Mytilus galloprovincialis MGAL_10B006587, Rab GDP dissociation inhibitor

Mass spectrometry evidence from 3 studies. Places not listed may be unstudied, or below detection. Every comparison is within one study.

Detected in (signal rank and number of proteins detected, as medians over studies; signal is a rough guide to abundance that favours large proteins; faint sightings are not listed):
- hemocytes [rank 79 of 1100 (1 study)]
- gill [rank 170 of 3600 (1 study)]
- oocytes [rank 500 of 2700 (1 study)]